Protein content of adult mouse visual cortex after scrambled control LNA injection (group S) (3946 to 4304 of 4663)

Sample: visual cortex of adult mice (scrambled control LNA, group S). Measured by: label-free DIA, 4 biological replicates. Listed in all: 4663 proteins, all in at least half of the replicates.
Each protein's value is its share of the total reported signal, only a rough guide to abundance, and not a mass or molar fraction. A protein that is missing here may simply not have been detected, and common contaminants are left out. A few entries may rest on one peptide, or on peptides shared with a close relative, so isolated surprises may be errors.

Cnbp (CCHC-type zinc finger nucleic acid binding protein): 12 ppm; Sema4a (Semaphorin-4A): 12 ppm; Mrps31 (Small ribosomal subunit protein mS31): 12 ppm; Bcas2 (Pre-mRNA-splicing factor SPF27): 12 ppm; Ptprf (Receptor-type tyrosine-protein phosphatase F): 12 ppm; Spock2 (Testican-2): 12 ppm; Parp1 (Poly [ADP-ribose] polymerase 1): 12 ppm; Ppie (Peptidyl-prolyl cis-trans isomerase E): 12 ppm; Otud6b (Deubiquitinase OTUD6B): 12 ppm; Ogfr (Opioid growth factor receptor): 12 ppm; Bltp3b (Bridge-like lipid transfer protein family member 3B): 12 ppm; Ctsf (Cathepsin F): 12 ppm; Gpc6 (Glypican-6): 12 ppm; Adarb1 (Double-stranded RNA-specific editase 1): 12 ppm.
Dmxl1 (DmX-like protein 1): 12 ppm; Aftph (Aftiphilin): 12 ppm; Gopc (Golgi-associated PDZ and coiled-coil motif-containing protein): 12 ppm; Tmem38a (Trimeric intracellular cation channel type A): 12 ppm; Dis3l2 (DIS3-like exonuclease 2): 12 ppm; Rtn4ip1 (NAD(P)H oxidoreductase RTN4IP1, mitochondrial): 12 ppm; Pi4k2a (Phosphatidylinositol 4-kinase type 2-alpha): 12 ppm; Abraxas2 (BRISC complex subunit Abraxas 2): 12 ppm; Fads2 (Acyl-CoA 6-desaturase): 12 ppm; Chac2 (Putative glutathione-specific gamma-glutamylcyclotransferase 2): 12 ppm; Mrpl48 (Large ribosomal subunit protein mL48): 12 ppm; Penk (Proenkephalin-A): 12 ppm; Scyl1 (N-terminal kinase-like protein): 12 ppm; Elp2 (Elongator complex protein 2): 12 ppm.
Prune2 (Protein prune homolog 2): 12 ppm; Mrps18a (Large ribosomal subunit protein mL66): 12 ppm; Memo1 (Protein MEMO1): 12 ppm; Tpbg (Trophoblast glycoprotein): 12 ppm; Inpp5f (Phosphatidylinositide phosphatase SAC2): 12 ppm; Uprt (Uracil phosphoribosyltransferase homolog): 12 ppm; Scrn2 (Secernin-2): 12 ppm; Rmnd5a (E3 ubiquitin-protein ligase RMND5A): 12 ppm; Acbd5 (Acyl-CoA-binding domain-containing protein 5): 12 ppm; Rgs12 (Regulator of G-protein signaling 12): 12 ppm; Grip1 (Glutamate receptor-interacting protein 1): 12 ppm; Prrc1 (Protein PRRC1): 12 ppm; Rps6ka1/Rps6ka3 (Ribosomal protein S6 kinase alpha-1): 12 ppm; Eogt (EGF domain-specific O-linked N-acetylglucosamine transferase): 12 ppm.
Cpt1a (Carnitine O-palmitoyltransferase 1, liver isoform): 12 ppm; Acin1 (Apoptotic chromatin condensation inducer in the nucleus): 12 ppm; Dgkq (Diacylglycerol kinase theta): 12 ppm; Cnot2 (CCR4-NOT transcription complex subunit 2): 12 ppm; Cox20 (Cytochrome c oxidase assembly protein COX20, mitochondrial): 12 ppm; Kcmf1 (E3 ubiquitin-protein ligase KCMF1): 12 ppm; Gjc3 (Gap junction gamma-3 protein): 12 ppm; Gadd45gip1 (Large ribosomal subunit protein mL64): 12 ppm; Larp6 (La-related protein 6): 12 ppm; Cox7a2l (Cytochrome c oxidase subunit 7A2-like, mitochondrial): 12 ppm; Sod3 (Extracellular superoxide dismutase [Cu-Zn]): 12 ppm; Slc25a42 (Mitochondrial coenzyme A transporter SLC25A42): 12 ppm; Tax1bp1 (Tax1-binding protein 1 homolog): 12 ppm; Vars2 (Valine--tRNA ligase, mitochondrial): 12 ppm.
Srsf6 (Serine/arginine-rich splicing factor 6): 12 ppm; Rhot2 (Mitochondrial Rho GTPase 2): 12 ppm; Nqo1 (NAD(P)H dehydrogenase [quinone] 1): 12 ppm; Slc4a3 (Anion exchange protein 3): 12 ppm; Zfand2b (AN1-type zinc finger protein 2B): 12 ppm; Dek (Protein DEK): 12 ppm; Dyrk1a (Dual specificity tyrosine-phosphorylation-regulated kinase 1A): 12 ppm; Hdhd5 (Haloacid dehalogenase-like hydrolase domain-containing 5): 12 ppm; Ccdc85a (Coiled-coil domain-containing protein 85A): 12 ppm; Gstt1 (Glutathione S-transferase theta-1): 12 ppm; Parva (Alpha-parvin): 12 ppm; Sap18 (Histone deacetylase complex subunit SAP18): 12 ppm; Golga3 (Golgin subfamily A member 3): 12 ppm; Cpeb3 (Cytoplasmic polyadenylation element-binding protein 3): 12 ppm.
Mrs2 (Magnesium transporter MRS2 homolog, mitochondrial): 12 ppm; Fkbp15 (FK506-binding protein 15): 12 ppm; Ubxn7 (UBX domain-containing protein 7): 12 ppm; Cmc1 (COX assembly mitochondrial protein homolog): 12 ppm; Chd4 (Chromodomain-helicase-DNA-binding protein 4): 11 ppm; Erap1 (Endoplasmic reticulum aminopeptidase 1): 11 ppm; Smdt1 (Essential MCU regulator, mitochondrial): 11 ppm; Tmed8 (Protein TMED8): 11 ppm; Mvp (Major vault protein): 11 ppm; Arap2 (Arf-GAP with Rho-GAP domain, ANK repeat and PH domain-containing protein 2): 11 ppm; Ubtf (Nucleolar transcription factor 1): 11 ppm; Rhoc (Rho-related GTP-binding protein RhoC): 11 ppm, found in 3 of 4; Tenm4 (Teneurin-4): 11 ppm; Pofut1 (GDP-fucose protein O-fucosyltransferase 1): 11 ppm.
Neo1 (Neogenin): 11 ppm; Cpm (Carboxypeptidase M): 11 ppm; Spg7 (Mitochondrial inner membrane m-AAA protease component paraplegin): 11 ppm; Sqor (Sulfide:quinone oxidoreductase, mitochondrial): 11 ppm; Rora (Nuclear receptor ROR-alpha): 11 ppm; Tmem263 (Transmembrane protein 263): 11 ppm; Aktip (AKT-interacting protein): 11 ppm; Ppp2r2c (Serine/threonine-protein phosphatase 2A 55 kDa regulatory subunit B gamma isoform): 11 ppm; Chrm3 (Muscarinic acetylcholine receptor M3): 11 ppm; Lama5 (Laminin subunit alpha-5): 11 ppm; Trappc12 (Trafficking protein particle complex subunit 12): 11 ppm; Dpys (Dihydropyrimidinase): 11 ppm; Cnst (Consortin): 11 ppm; Nr3c1 (Glucocorticoid receptor): 11 ppm.
Umps (Uridine 5'-monophosphate synthase): 11 ppm; Creld1 (Protein disulfide isomerase Creld1): 11 ppm; Aldh3b1 (Aldehyde dehydrogenase family 3 member B1): 11 ppm; Ankh (Mineralization regulator ANKH): 11 ppm; Fam98a (Protein FAM98A): 11 ppm; Gns (N-acetylglucosamine-6-sulfatase): 11 ppm; C1qtnf4 (Complement C1q tumor necrosis factor-related protein 4): 11 ppm; Bad (Bcl2-associated agonist of cell death): 11 ppm; Mcfd2 (Multiple coagulation factor deficiency protein 2 homolog): 11 ppm; Gatm (Glycine amidinotransferase, mitochondrial): 11 ppm; Sdcbp (Syntenin-1): 11 ppm; Plek (Pleckstrin): 11 ppm; Mtatp6 (ATP synthase F(0) complex subunit a): 11 ppm; Ylpm1 (YLP motif-containing protein 1): 11 ppm.
Nos1 (Nitric oxide synthase 1): 11 ppm; Mrps10 (Small ribosomal subunit protein uS10m): 11 ppm; Kpna4 (Importin subunit alpha-3): 11 ppm; Plp2 (Proteolipid protein 2): 11 ppm; Ppp2r2d (Serine/threonine-protein phosphatase 2A 55 kDa regulatory subunit B delta isoform): 11 ppm; Pigu (GPI-anchor transamidase component PIGU): 11 ppm; Smarca2 (SWI/SNF-related matrix-associated actin-dependent regulator of chromatin subfamily A member 2): 11 ppm; Enpp2 (Autotaxin): 11 ppm; Herc4 (Probable E3 ubiquitin-protein ligase HERC4): 11 ppm; Polr2e (DNA-directed RNA polymerases I, II, and III subunit RPABC1): 11 ppm, found in 3 of 4; Hars2 (Histidine--tRNA ligase, mitochondrial): 11 ppm; Mbd3 (Methyl-CpG-binding domain protein 3): 11 ppm; Ptpn5 (Tyrosine-protein phosphatase non-receptor type 5): 11 ppm; Trhde (Thyrotropin-releasing hormone-degrading ectoenzyme): 11 ppm.
Tcerg1 (Transcription elongation regulator 1): 11 ppm; Znf326 (DBIRD complex subunit ZNF326): 11 ppm; Atg16l1 (Autophagy-related protein 16-1): 11 ppm; Scly (Selenocysteine lyase): 11 ppm; Cox15 (Heme A synthase COX15): 11 ppm; Castor2 (Cytosolic arginine sensor for mTORC1 subunit 2): 11 ppm; Smap (Small acidic protein): 11 ppm; Dcun1d2 (DCN1-like protein 2): 11 ppm; Ncbp1 (Nuclear cap-binding protein subunit 1): 11 ppm; Bckdk (Branched-chain alpha-ketoacid dehydrogenase kinase): 11 ppm; Shtn1 (Shootin-1): 11 ppm; Smc3 (Structural maintenance of chromosomes protein 3): 11 ppm; Grid1 (Glutamate receptor ionotropic, delta-1): 11 ppm; Fam234a (Protein FAM234A): 11 ppm.
Dnajc16 (DnaJ homolog subfamily C member 16): 11 ppm; Wdr41 (WD repeat-containing protein 41): 11 ppm; Daam2 (Disheveled-associated activator of morphogenesis 2): 11 ppm; Pigt (GPI-anchor transamidase component PIGT): 11 ppm; Tsc2 (Tuberin): 11 ppm; Abl2 (Tyrosine-protein kinase ABL2): 11 ppm; Mlst8 (Target of rapamycin complex subunit LST8): 11 ppm; Ubr3 (E3 ubiquitin-protein ligase UBR3): 11 ppm; Washc4 (WASH complex subunit 4): 11 ppm; Tbc1d13 (TBC1 domain family member 13): 11 ppm; Clstn3 (Calsyntenin-3): 11 ppm; Fibp (Acidic fibroblast growth factor intracellular-binding protein): 11 ppm; Stx18 (Syntaxin-18): 11 ppm; Xrn2 (5'-3' exoribonuclease 2): 11 ppm.
Vps8 (Vacuolar protein sorting-associated protein 8 homolog): 11 ppm; Znf512 (Zinc finger protein 512): 11 ppm; Ppp1r12c (Protein phosphatase 1 regulatory subunit 12C): 11 ppm; Prkab1 (5'-AMP-activated protein kinase subunit beta-1): 11 ppm; Dap3 (Small ribosomal subunit protein mS29): 11 ppm; Tmem163 (Transmembrane protein 163): 11 ppm; Lama4 (Laminin subunit alpha-4): 11 ppm; Tbl2 (Transducin beta-like protein 2): 11 ppm; Zyg11b (Protein zyg-11 homolog B): 10 ppm; Ctbp2 (C-terminal-binding protein 2): 10 ppm; Skic8 (Superkiller complex protein 8): 10 ppm; Vps37c (Vacuolar protein sorting-associated protein 37C): 10 ppm; Orm1 (Alpha-1-acid glycoprotein 1): 10 ppm; Abcf1 (ATP-binding cassette sub-family F member 1): 10 ppm.
Daam1 (Disheveled-associated activator of morphogenesis 1): 10 ppm; Rnf141 (RING finger protein 141): 10 ppm; Tmem245 (Transmembrane protein 245): 10 ppm; Seh1l (Nucleoporin SEH1): 10 ppm; Tkfc (Triokinase/FMN cyclase): 10 ppm; Ptprn (Receptor-type tyrosine-protein phosphatase-like N): 10 ppm; Usf1/Usf2 (Upstream stimulatory factor 1): 10 ppm, found in 3 of 4; Kazn (Kazrin): 10 ppm; Nup43 (Nucleoporin Nup43): 10 ppm; Tex2 (Testis-expressed protein 2): 10 ppm; Ogfrl1 (Opioid growth factor receptor-like protein 1): 10 ppm; Stim2 (Stromal interaction molecule 2): 10 ppm; Qtrt1 (Queuine tRNA-ribosyltransferase catalytic subunit 1): 10 ppm; Mxra7 (Matrix-remodeling-associated protein 7): 10 ppm.
Zmpste24 (CAAX prenyl protease 1 homolog): 10 ppm; Rnf7 (RING-box protein 2): 10 ppm; Trmt6 (tRNA (adenine(58)-N(1))-methyltransferase non-catalytic subunit TRM6): 10 ppm; Cwc15 (Spliceosome-associated protein CWC15 homolog): 10 ppm; Csf1r (Macrophage colony-stimulating factor 1 receptor): 10 ppm; Maea (E3 ubiquitin-protein transferase MAEA): 10 ppm; Commd4 (COMM domain-containing protein 4): 10 ppm; Map4k4 (Mitogen-activated protein kinase kinase kinase kinase 4): 10 ppm; Tbk1 (Serine/threonine-protein kinase TBK1): 10 ppm; Glmn (Glomulin): 10 ppm; Vldlr (Very low-density lipoprotein receptor): 10 ppm; Pltp (Phospholipid transfer protein): 10 ppm; Mindy1 (Ubiquitin carboxyl-terminal hydrolase MINDY-1): 10 ppm; Ache (Acetylcholinesterase): 10 ppm.
F2 (Prothrombin): 10 ppm; Mast3 (Microtubule-associated serine/threonine-protein kinase 3): 10 ppm; Efr3a (Protein EFR3 homolog A): 10 ppm; Slc25a10 (Mitochondrial dicarboxylate carrier): 10 ppm; Rsl1d1 (Ribosomal L1 domain-containing protein 1): 10 ppm; Nubpl (Iron-sulfur cluster transfer protein NUBPL): 10 ppm; Csmd1 (CUB and sushi domain-containing protein 1): 10 ppm, found in 3 of 4; Commd6 (COMM domain-containing protein 6): 10 ppm; Serpinb8 (Serpin B8): 9.9 ppm; Rdh13 (Retinol dehydrogenase 13): 9.9 ppm; Samhd1 (Deoxynucleoside triphosphate triphosphohydrolase SAMHD1): 9.9 ppm; Matk (Megakaryocyte-associated tyrosine-protein kinase): 9.9 ppm; Usp24 (Ubiquitin carboxyl-terminal hydrolase 24): 9.9 ppm; Ttpal (Alpha-tocopherol transfer protein-like): 9.9 ppm.
Sirt3 (NAD-dependent protein deacetylase sirtuin-3): 9.9 ppm; Adhfe1 (Hydroxyacid-oxoacid transhydrogenase, mitochondrial): 9.9 ppm, found in 2 of 4; Pin4 (Peptidyl-prolyl cis-trans isomerase NIMA-interacting 4): 9.9 ppm; Ctif (CBP80/20-dependent translation initiation factor): 9.8 ppm; Itga6 (Integrin alpha-6): 9.8 ppm; Impdh1 (Inosine-5'-monophosphate dehydrogenase 1): 9.8 ppm; P0C913 (Overexpressed in colon carcinoma 1 protein homolog): 9.8 ppm; Htatsf1 (17S U2 SnRNP complex component HTATSF1): 9.8 ppm; Pex5 (Peroxisomal targeting signal 1 receptor): 9.8 ppm; U2surp (U2 snRNP-associated SURP motif-containing protein): 9.8 ppm; Pik3r1 (Phosphatidylinositol 3-kinase regulatory subunit alpha): 9.8 ppm; Dolpp1 (Dolichyldiphosphatase 1): 9.8 ppm; Zswim8 (Zinc finger SWIM domain-containing protein 8): 9.8 ppm; Timm17a (Mitochondrial import inner membrane translocase subunit Tim17-A): 9.7 ppm.
Rad21 (Double-strand-break repair protein rad21 homolog): 9.7 ppm, found in 3 of 4; Acvr1b (Activin receptor type-1B): 9.7 ppm; Lmbrd1 (Lysosomal cobalamin transport escort protein LMBD1): 9.6 ppm; Tmem70 (Transmembrane protein 70, mitochondrial): 9.6 ppm; Lrrc4c (Leucine-rich repeat-containing protein 4C): 9.6 ppm; Kifc2 (Kinesin-like protein KIFC2): 9.6 ppm; Tmem94 (Transmembrane protein 94): 9.6 ppm; Gba1 (Lysosomal acid glucosylceramidase): 9.6 ppm; Grk6 (G protein-coupled receptor kinase 6): 9.6 ppm; Pik3ca (Phosphatidylinositol 4,5-bisphosphate 3-kinase catalytic subunit alpha isoform): 9.5 ppm; Ebp (3-beta-hydroxysteroid-Delta(8),Delta(7)-isomerase): 9.5 ppm; Selenot (Thioredoxin reductase-like selenoprotein T): 9.5 ppm; Lrfn4 (Leucine-rich repeat and fibronectin type-III domain-containing protein 4): 9.5 ppm, found in 3 of 4; Tp53bp1 (TP53-binding protein 1): 9.5 ppm.
Hspa12b (Heat shock 70 kDa protein 12B): 9.5 ppm; Naaa (N-acylethanolamine-hydrolyzing acid amidase): 9.4 ppm; Tbr1 (T-box brain protein 1): 9.4 ppm; Snrk (SNF-related serine/threonine-protein kinase): 9.4 ppm; Sap30bp (SAP30-binding protein): 9.4 ppm; Csk (Tyrosine-protein kinase CSK): 9.4 ppm; Tnfrsf21 (Tumor necrosis factor receptor superfamily member 21): 9.4 ppm; Appl2 (DCC-interacting protein 13-beta): 9.4 ppm; Psmg1 (Proteasome assembly chaperone 1): 9.4 ppm; Ermp1 (Endoplasmic reticulum metallopeptidase 1): 9.4 ppm; Ndfip2 (NEDD4 family-interacting protein 2): 9.4 ppm; Srprb (Signal recognition particle receptor subunit beta): 9.3 ppm; Myo1c (Unconventional myosin-Ic): 9.3 ppm; Ube2e2 (Ubiquitin-conjugating enzyme E2 E2): 9.3 ppm.
Bid (BH3-interacting domain death agonist): 9.3 ppm; Stx17 (Syntaxin-17): 9.3 ppm, found in 3 of 4; Sf3a2 (Splicing factor 3A subunit 2): 9.3 ppm; Frmd8 (FERM domain-containing protein 8): 9.2 ppm; Pag1 (Phosphoprotein associated with glycosphingolipid-enriched microdomains 1): 9.2 ppm; Tax1bp3 (Tax1-binding protein 3): 9.2 ppm; Hecw1 (E3 ubiquitin-protein ligase HECW1): 9.2 ppm; C9orf72 (Guanine nucleotide exchange factor C9orf72 homolog): 9.2 ppm; Snx17 (Sorting nexin-17): 9.2 ppm; Niban2 (Protein Niban 2): 9.2 ppm; Sfr1 (Swi5-dependent recombination DNA repair protein 1 homolog): 9.2 ppm; Kcnn2 (Small conductance calcium-activated potassium channel protein 2): 9.1 ppm; Cpd (Carboxypeptidase D): 9.1 ppm; Rtn4rl2 (Reticulon-4 receptor-like 2): 9.1 ppm.
Sumf2 (Inactive C-alpha-formylglycine-generating enzyme 2): 9.1 ppm; Becn1 (Beclin-1): 9.1 ppm; Kit (Mast/stem cell growth factor receptor Kit): 9 ppm; Tubgcp3 (Gamma-tubulin complex component 3): 9 ppm; Mapk11 (Mitogen-activated protein kinase 11): 9 ppm; Pip5k1a (Phosphatidylinositol 4-phosphate 5-kinase type-1 alpha): 9 ppm; Itih4 (Inter alpha-trypsin inhibitor, heavy chain 4): 9 ppm; Tmem63b (Mechanosensitive cation channel TMEM63B): 9 ppm; Phkb (Phosphorylase b kinase regulatory subunit beta): 9 ppm; Gabra4 (Gamma-aminobutyric acid receptor subunit alpha-4): 9 ppm; Nup214 (Nuclear pore complex protein Nup214): 8.9 ppm; Cbln2 (Cerebellin-2): 8.9 ppm; Ufsp2 (Ufm1-specific protease 2): 8.9 ppm; Ldb1 (LIM domain-binding protein 1): 8.9 ppm.
Stat3 (Signal transducer and activator of transcription 3): 8.9 ppm; Selenoo (Protein adenylyltransferase SelO, mitochondrial): 8.9 ppm; Abcb10 (ATP-binding cassette sub-family B member 10, mitochondrial): 8.9 ppm, found in 3 of 4; Ube3b (Ubiquitin-protein ligase E3B): 8.9 ppm; Iqcb1 (IQ calmodulin-binding motif-containing protein 1): 8.9 ppm; Mark4 (MAP/microtubule affinity-regulating kinase 4): 8.8 ppm; Ccdc43 (Coiled-coil domain-containing protein 43): 8.8 ppm; Nup62 (Nuclear pore glycoprotein p62): 8.8 ppm; Tmem167a (Protein kish-A): 8.8 ppm; Mrps35 (Small ribosomal subunit protein mS35): 8.8 ppm; Slc33a1 (Acetyl-coenzyme A transporter 1): 8.8 ppm; Gcc2 (GRIP and coiled-coil domain-containing protein 2): 8.7 ppm; Rabepk (Rab9 effector protein with kelch motifs): 8.7 ppm; Gspt2 (Eukaryotic peptide chain release factor GTP-binding subunit ERF3B): 8.7 ppm.
Dus3l (tRNA-dihydrouridine(47) synthase [NAD(P)(+)]-like): 8.7 ppm; Maged1 (Melanoma-associated antigen D1): 8.7 ppm; Dcaf8 (DDB1- and CUL4-associated factor 8): 8.7 ppm; Mdga2 (MAM domain-containing glycosylphosphatidylinositol anchor protein 2): 8.7 ppm; Nup133 (Nuclear pore complex protein Nup133): 8.7 ppm; Pon2 (Serum paraoxonase/arylesterase 2): 8.7 ppm; Atxn2 (Ataxin-2): 8.7 ppm; Pgap1 (GPI inositol-deacylase): 8.6 ppm; Epg5 (Ectopic P granules protein 5 homolog): 8.6 ppm; Dynlt1 (Dynein light chain Tctex-type 1): 8.6 ppm; Slc43a2 (Large neutral amino acids transporter small subunit 4): 8.6 ppm; Fermt3 (Fermitin family homolog 3): 8.6 ppm; Swap70 (Switch-associated protein 70): 8.6 ppm; Nfix (Nuclear factor 1 X-type): 8.6 ppm.
Pnck (Calcium/calmodulin-dependent protein kinase type 1B): 8.6 ppm; Osbp2 (Oxysterol-binding protein 2): 8.5 ppm; Akap8 (A-kinase anchor protein 8): 8.5 ppm; Itgam (Integrin alpha-M): 8.5 ppm; Gbp2 (Guanylate-binding protein 2): 8.5 ppm; Tapbp (Tapasin): 8.5 ppm; Aldh1a2 (Retinal dehydrogenase 2): 8.5 ppm; Dpy19l1 (Protein C-mannosyl-transferase DPY19L1): 8.5 ppm; Fsd1l (FSD1-like protein): 8.4 ppm; Adcy8 (Adenylate cyclase type 8): 8.4 ppm; Smpdl3a (Cyclic GMP-AMP phosphodiesterase SMPDL3A): 8.4 ppm; Amfr (E3 ubiquitin-protein ligase AMFR): 8.4 ppm, found in 3 of 4; Amacr (Alpha-methylacyl-CoA racemase): 8.4 ppm; Ramac (RNA guanine-N7 methyltransferase activating subunit): 8.4 ppm, found in 2 of 4.
Grm4 (Metabotropic glutamate receptor 4): 8.4 ppm; Pacs2 (Phosphofurin acidic cluster sorting protein 2): 8.4 ppm; Map9 (Microtubule-associated protein 9): 8.4 ppm; Pde8b (High affinity cAMP-specific and IBMX-insensitive 3',5'-cyclic phosphodiesterase 8B): 8.4 ppm; Tmem186 (Transmembrane protein 186): 8.4 ppm; Tubgcp2 (Gamma-tubulin complex component 2): 8.3 ppm; Q8VE95 (UPF0598 protein C8orf82 homolog): 8.3 ppm; Vps39 (Vam6/Vps39-like protein): 8.3 ppm; Usp39 (Ubiquitin carboxyl-terminal hydrolase 39): 8.3 ppm; Chd5 (Chromodomain-helicase-DNA-binding protein 5): 8.3 ppm; Snx32 (Sorting nexin-32): 8.3 ppm; Nhlrc2 (NHL repeat-containing protein 2): 8.2 ppm; Naa35 (N-alpha-acetyltransferase 35, NatC auxiliary subunit): 8.2 ppm; Ctsc (Dipeptidyl peptidase 1): 8.2 ppm.
Bin2 (Bridging integrator 2): 8.2 ppm; Mavs (Mitochondrial antiviral-signaling protein): 8.2 ppm; Kptn (KICSTOR complex protein kaptin): 8.2 ppm; Dnal1 (Dynein axonemal light chain 1): 8.2 ppm; Smim12 (Small integral membrane protein 12): 8.2 ppm; Abcf3 (ATP-binding cassette sub-family F member 3): 8.1 ppm; Qrsl1 (Glutamyl-tRNA(Gln) amidotransferase subunit A, mitochondrial): 8.1 ppm; Sephs2 (Selenide, water dikinase 2): 8.1 ppm; Slc4a7 (Sodium bicarbonate cotransporter 3): 8.1 ppm, found in 3 of 4; Mast1 (Microtubule-associated serine/threonine-protein kinase 1): 8.1 ppm; Ubtd2 (Ubiquitin domain-containing protein 2): 8.1 ppm; Coq8a (Atypical kinase COQ8A, mitochondrial): 8.1 ppm; Dab1 (Disabled homolog 1): 8.1 ppm; Fetub (Fetuin-B): 8.1 ppm.
Hscb (Iron-sulfur cluster co-chaperone protein HscB): 8 ppm; Cntnap5a (Contactin-associated protein like 5-1): 8 ppm; Ankib1 (Ankyrin repeat and IBR domain-containing protein 1): 8 ppm, found in 3 of 4; Ccm2 (Cerebral cavernous malformations protein 2 homolog): 8 ppm; Rars2 (Probable arginine--tRNA ligase, mitochondrial): 7.9 ppm; Ythdc2 (3'-5' RNA helicase YTHDC2): 7.9 ppm; Metap1 (Methionine aminopeptidase 1): 7.9 ppm; Mb21d2 (Nucleotidyltransferase MB21D2): 7.9 ppm; Ifit3 (Interferon-induced protein with tetratricopeptide repeats 3): 7.9 ppm.